**Probable ribosome maturation protein RlbA (rlbA), Bacillus subtilis**

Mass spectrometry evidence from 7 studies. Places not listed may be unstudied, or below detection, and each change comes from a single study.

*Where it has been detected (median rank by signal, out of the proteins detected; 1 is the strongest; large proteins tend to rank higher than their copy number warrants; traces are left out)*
• cultured cells; #640 of 1600 (5 studies, 580 to 1000)
• spores; #710 of 1300 (1 study)
• pellicle biofilm; #1500 of 2500 (1 study)

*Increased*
• Bacillus subtilis PY79 cells with clean deletion of rsbRA-rsbS and all other stressosome components; 3% ethanol (60 min) vs untreated, in stressosome deletion strain: 1.5x (n=3)
• Bacillus subtilis PY79 cells with stop codons in rsbRA and rsbS and deletion of other stressosome components; 3% ethanol (60 min) vs untreated, in rsbRA/rsbS stop-codon strain: 2.7x (n=3)